clpA, ATP-dependent Clp protease ATP-binding subunit ClpA, Escherichia coli [P0ABH9]

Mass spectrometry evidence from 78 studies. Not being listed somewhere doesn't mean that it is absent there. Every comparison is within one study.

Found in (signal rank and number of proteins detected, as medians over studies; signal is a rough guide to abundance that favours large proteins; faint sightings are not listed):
• adhered cells  rank 150 of 1000 (1 study)
• cultured cells (Escherichia coli with Piromyces finnis)  rank 200 of 1600 (1 study)
• cultured cells (Escherichia coli with Eggerthella lenta)  rank 190 of 1300 (1 study)
• cultured cells (Escherichia coli with Escherichia virus T7)  rank 290 of 2700 (1 study)
• biofilm  rank 390 of 2100 (2 studies, 370 to 400)
• cultured cells  rank 390 of 1600 (63 studies, middle half 280 to 540)
• cultured cells (Escherichia coli with Escherichia phage hildybeyeler)  rank 500 of 2400 (1 study)
• SNU-C5 cells (Homo sapiens with Escherichia coli)  rank 5600 of 9100 (1 study)

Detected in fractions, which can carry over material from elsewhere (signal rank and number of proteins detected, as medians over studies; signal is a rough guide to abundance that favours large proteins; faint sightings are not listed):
• cultured cells, membrane vesicles, gradient fraction 8  rank 65 of 2000 (1 study)
• cultured cells, membrane vesicles  rank 69 of 1500 (1 study)
• cultured cells, membrane vesicles, gradient fraction 10  rank 74 of 1100 (1 study)
• cultured cells, membrane vesicles, gradient fraction 7  rank 100 of 2000 (1 study)
• cultured cells, membrane vesicles, gradient fraction 11  rank 110 of 1900 (1 study)
• cultured cells, membranes  rank 130 of 2000 (1 study)
• cultured cells, membrane vesicles, gradient fraction 6  rank 160 of 2000 (1 study)
• cultured cells, protein aggregates  rank 190 of 2400 (1 study)
• cultured cells, membrane vesicles, gradient fraction 3  rank 170 of 1600 (1 study)
• cultured cells, membrane vesicles, gradient fraction 5  rank 190 of 2000 (1 study)
• cultured cells, inclusion bodies  rank 150 of 1100 (1 study)
• cultured cells, membrane vesicles, gradient fraction 4  rank 200 of 2000 (1 study)
• cultured cells, Tris/SDS-soluble fraction  rank 130 of 650 (1 study)
• cultured cells, OOPS interphase  rank 180 of 1100 (1 study)
• cultured cells, Tris-soluble fraction  rank 180 of 830 (1 study)
• cultured cells, insoluble fraction  rank 220 of 1100 (1 study)
• cultured cells, Tris/Triton X-100-soluble fraction  rank 210 of 820 (1 study)
• culture medium (Escherichia phage lambda with Escherichia coli)  rank 360 of 1500 (1 study)
• cultured cells, soluble high molecular weight fraction  rank 460 of 1800 (1 study)

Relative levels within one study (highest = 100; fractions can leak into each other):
• fractions of cultured cells: membrane vesicles, gradient fraction 8 100, membrane vesicles 95, membrane vesicles, gradient fraction 10 77, membrane vesicles, gradient fraction 7 75, down to membrane vesicles, gradient fraction 5 54
• fractions of cultured cells: Tris/SDS-soluble fraction 100, Tris/Triton X-100-soluble fraction 68, Tris-soluble fraction 48

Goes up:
• editing-deficient IleRS vs wild-type IleRS, both with clpB deletion and valine added — Escherichia coli K-12 cells — 2.2× (n=4)
• editing-deficient IleRS vs wild-type IleRS, both with clpB deletion and norvaline added — Escherichia coli K-12 cells — 2.8× (n=4)
• valine added vs no addition, editing-deficient IleRS with clpB deletion — Escherichia coli K-12 cells — 2.2× (n=4)
• norvaline added vs no addition, editing-deficient IleRS with clpB deletion — Escherichia coli K-12 cells — 2.2× (n=4); this study has 2 more such comparisons
• human serum vs RPMI medium, 2 h — Escherichia coli clinical strain MS14387 cells — 1.5× (n=6)
• carbon starvation (4 h in M9 salts without carbon) vs exponential growth in LB — Escherichia coli K-12 cultures grown in LB — 2× (n=2)
• exponential phase vs lag phase — Escherichia coli K-12 DH5α cells grown in M9LB medium — 1.5× (n=3)
• exponential phase vs lag phase — OOPS interphase (protein-RNA adducts) from UV-cross-linked Escherichia coli K-12 DH5α cells grown in M9LB medium — 2.1× (n=3)
• sdsR deletion vs wild type — Escherichia coli K-12 MG1655 cells grown in Gutnick minimal medium and nitrogen-starved for 24 h — 1.4× (n=3)
• K4M-derived strains (cnFDH) vs K4e parent (psFDH), during mevalonate production — formatotrophic engineered Escherichia coli strains carrying a mevalonate pathway plasmid, grown on formate and glucose — 2.8× (n=4)
• K4M* strain vs K4e parental strain, during mevalonate production — engineered formatotrophic Escherichia coli K4 strains carrying the mevalonate pathway plasmid — 2.7× (n=4)
• evolved K4Me1 vs K4e parental strain, during mevalonate production — engineered formatotrophic Escherichia coli K4 strains carrying the mevalonate pathway plasmid — 2.8× (n=4)
• evolved K4Me2 vs K4e parental strain, during mevalonate production — engineered formatotrophic Escherichia coli K4 strains carrying the mevalonate pathway plasmid — 2.8× (n=4)
• evolved clones after 18 rounds of adaptive evolution vs starting unevolved strain — engineered fermentation-deficient Escherichia coli CM15 strain expressing the rBOX fatty-alcohol pathway, grown on glucose in M9 medium — 11× (n=3)
• tolC ybjP double deletion vs wild type, exponential phase — Escherichia coli BW25113 cells grown in Mueller Hinton broth, exponential phase — 7.9× (n=3)
• tolC ybjP double deletion vs wild type, stationary phase — Escherichia coli BW25113 cells grown in Mueller Hinton broth, stationary phase — 14× (n=3)
• EPEC-1 TirAA infection (2 h) vs uninfected — human SNU-C5 colorectal cancer cells — 47× (n=2)

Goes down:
• 90 min outgrowth vs stationary phase (0 min) — Escherichia coli K-12 cells growing in LB — 2.7× (n=2)
• miaA deletion vs wild type — extraintestinal pathogenic Escherichia coli strain UTI89 grown in LB to mid-log phase — 1.5× (n=3)
• early stationary phase vs exponential phase — Escherichia coli K-12 DH5α cells grown in M9LB medium — 2.2× (n=3)
• early stationary phase vs exponential phase — OOPS interphase (protein-RNA adducts) from UV-cross-linked Escherichia coli K-12 DH5α cells grown in M9LB medium — 2.3× (n=3)
• RNase digestion vs no RNase — OOPS interphase (protein-RNA adducts) from UV-cross-linked Escherichia coli cells — 2.2× (n=4)
• 5x rnpA49 amplification vs rnpA49 parent, both at 30 C — Escherichia coli K-12 MG1655 cultures — 1.5× (n=2)
• 5x rnpA49 amplification vs rnpA49 parent, both at 40 C — Escherichia coli K-12 MG1655 cultures — 1.7× (n=2)
• 2,2'-dipyridyl (iron chelation) vs no chelator, in tusA deletion — Escherichia coli BW25113 cells grown anaerobically in LB with nitrate — 1.6× (n=3)
• corramycin (0.125x MIC) vs DMSO — Escherichia coli ATCC 25922 cells grown in LB to early stationary phase — 2.4× (n=4)
• strain LY177 vs strain BW25113, both in glucose — Escherichia coli cells grown in M9 minimal medium — 1.6× (n=3)

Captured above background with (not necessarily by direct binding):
• PL5 probe enrichment vs DMSO — probe-labelled proteins enriched from live Escherichia coli K12 ΔpdxJ cells — 2.1× (n=3)
• PL10 probe enrichment vs DMSO — probe-labelled proteins enriched from live Escherichia coli K12 ΔpdxJ cells — 3.7× (n=3)
• Resc4 pull-down vs column without bait — soluble lysate of Escherichia coli on Ni-NTA columns — 5.4× (n=2)

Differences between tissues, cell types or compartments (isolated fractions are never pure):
• Tris/Triton X-100-soluble fraction vs Tris-soluble fraction — Escherichia coli K-12 MG1655 cells grown in LB to early stationary phase — 2× higher (n=3)
• Tris/SDS-soluble fraction vs Tris-soluble fraction — Escherichia coli K-12 MG1655 cells grown in LB to early stationary phase — 2.2× higher (n=3)